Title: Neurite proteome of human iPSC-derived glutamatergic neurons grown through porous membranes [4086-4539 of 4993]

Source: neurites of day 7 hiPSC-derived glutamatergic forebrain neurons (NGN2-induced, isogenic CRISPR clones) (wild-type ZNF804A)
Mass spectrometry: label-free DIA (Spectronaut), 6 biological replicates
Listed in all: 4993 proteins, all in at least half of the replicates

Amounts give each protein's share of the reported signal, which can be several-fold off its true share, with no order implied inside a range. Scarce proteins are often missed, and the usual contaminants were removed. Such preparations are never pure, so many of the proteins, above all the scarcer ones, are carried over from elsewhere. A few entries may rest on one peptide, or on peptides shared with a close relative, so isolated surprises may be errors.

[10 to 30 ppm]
ADAMTS4
AGPAT5
AHNAK
AKR1B15
AKR1C2
ALKBH5
ANAPC1
ANAPC5
ANKLE2
APC2
ARHGAP33
ARHGAP39
ARHGEF11
ARSA
AS3MT
ASPH
ATOX1
AZGP1
B4GAT1
BABAM1
BABAM2
BET1L
BIRC6
BRD8
BRIX1
BRK1
C1orf50
CAPG
CAST
CAT
CBX8
CEBPZ
CERS1
CERS6
CFAP221
CHD7
CHMP3
CLN5
COG2
COG5
COQ3
CRLF3
CTH
CTSZ
CWC22
DDX18
DDX27
DDX41
DIDO1
DMWD
DNAJC17
DOCK4
DOHH
E9PSI1 Transmembrane 9 superfamily member
EBF2
ECI2
EDEM3
EHMT1
EMG1
EML2
EPB41L4A
EPS15
ETNK1
FAM120B
FAM210B
FAM8A1
FARS2
FIG4
FKBP15
FKBP7
FRMD3
FRYL
FUT8
GAB1
GAB2
GABPA
GALNS
GCSH
GDE1
GDPD5
GFM2
GNG3
GNPNAT1
GOLIM4
GREB1L
GTF3C1
GTPBP4
GUK1
HABP4
HEXIM1
HIRA
HPF1
IBA57
ILK
INPP5K
INTS10
INTS11
INTS3
IPO13
KBTBD2
KCTD5
KDM5B
KDM5C
KEAP1
KYAT1
LAMTOR4
LPGAT1
LRFN3
LRRC8A
LSM8
MAP2K7
MBLAC2
MECR
MED20
MFN1
MPG
MRAS
MRI1
MRPL28
MRPL47
MRPL53
MSANTD4
MTCL2
MTFR1L
NAPRT
NCAPG
NCKIPSD
NFS1
NMNAT1
NMT2
NOL9
NOSIP
NSMCE4A
NUCB2
NUDT1
NUP188
OSBPL2
PARN
PATL1
PBRM1
PDCD4
PDK3
PES1
PEX16
PHPT1
PIK3C3
PIK3R2
PLCB1
PLEKHO2
PLRG1
POLK
POP1
PTGFRN
RBM42
RBM4B
RC3H1
RENBP
RIMS2
RIOX1
RIPOR2
RNF113A
RNF114
RNF170
RNF220
RPA2
RPAP1
RPIA
RRS1
S100A9
SCAMP2
SCARB1
SCFD2
SCUBE1
SELENOS
SEMA6A
SEZ6L
SH3BP5L
SHMT1
SIRT6
SLC12A9
SLC38A10
SLC5A6
SLC9A1
SNX19
SOS1
SPG7
SPIRE1
SRPK1
SRSF12
STAG1
STXBP3
TAF7
TARS2
TBPL1
TECPR1
TMCC1
TMEM245
TMPPE
TP53RK
TPPP3
TPRKB
TRAPPC10
TRAPPC2L
TRIOBP
TRIP11
TRMT6
TRRAP
TSR1
TTC7B
TTL
TUT7
TXLNG
VAMP4
VPS37A
WDR3
WDR89
WIZ
YEATS4
ZBTB34
ZC3H18
ZC3H7A
ZC3H7B
ZCCHC17
ZFP91
ZNF609

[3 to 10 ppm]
AAMDC
ACSF2
ADARB1
ALG1
ANAPC7
ANGEL2
ANKZF1
ANO8
APBB2
APOE
APOOL
ARG1
ARL10
ATXN3
BAZ1B
BCAT2
BCKDHB
BCL7C
BPGM
BRD2
BRI3BP
BRMS1L
BSN
BTAF1
BUD31
C2orf69
CADM2
CARMIL3
CD151
CELSR2
CFAP298
CHCHD4
CHN2
CHUK
CIZ1
CLU
CLYBL
CNNM2
CNOT11
CNOT6L/CNOT6
COG6
COMMD1
COMMD3
COMMD9
COQ5
COQ9
COX11
CTSL
CUEDC1
CWC15
CYLD
DCAF1
DCPS
DCUN1D1
DDX47
DDX50
DHX57
DLG5
ECSIT
EFNB1
EGFR
EGLN1
EIF2AK2
EIF4EBP2
ERAP1
FAM171B
FAM234A
FAM91A1
FASTKD2
FBLL1
FNDC3A
FUCA2
GCC2
GFOD2
GOLGA4
GPRASP2
GRID1
GSTCD
HACD2
HAL
HMGA2
IKBKG
IMP3
INTS1
INTS14
INTS5
INTS8
INTS9
IRF2BPL
ISOC2
KCT2
KGD4
KIAA2013
KMT2A
L1RE1
LEO1
LONP2
LPIN1
LRPAP1
LRRC8D
LRWD1
LYZ
MAIP1
MAN1B1
MAN2C1
MDC1
MED1
MED15
MED23
MED30
MEGF8
METTL2B
MGST1
MIB1
MIOS
MLLT11
MLYCD
MOCS2
MPHOSPH10
MRGBP
MT-CO1
MT-ND1
MT-ND4
MTR
MYBBP1A
MYH3/MYH1/MYH2
NAA20
NAA40
NATD1
NDUFB6
NLGN1
NOL11
NOL6
NOP2
NSD2
NSUN5
NT5C
NUDT14
NUP210
ODC1
ORC2
OSGEPL1
PAK5
PARP4
PCID2
PCM1
PDS5B
PHF21B
PIAS4
PIK3CA
PLA2G6
PNISR
PNKP
POGK
POLG2
POP7
PPP1R11
PPP1R14C
PRPF38B
PYGO2
QRSL1
QTRT2
RAB22A
RAB34
RABEP2
RAPGEF4
RAPGEF6
RBM15B
RBSN
RFC5
RNGTT
RPL19
RSRC1
RSRC2
S100A8
SAMD1
SCAPER
SCD5
SEPTIN10
SEPTIN8
SETDB1
SH2D3C
SLAIN1
SLC17A7
SLC22A23
SLC30A1
SLC4A7
SLC6A15
SMAP
SMG8
SMG9
SMPD4
SNX33
SPEN
STUM
STX16
STX18
TBL2
TCEAL5
TELO2
TFIP11
THBS3
THOC2
THOC5
THSD7B
THUMPD3
TMEM126A
TMEM126B
TST
UQCR10
USP19
UTP3
UTP6
VPS13A
WAC
WDR4
WDR54
WDR81
XAB2
XKR4
YTHDC1
YY1
ZC3H4
ZC3HAV1
ZFTRAF1
ZNF318
ZNF358
ZNF608
ZNF618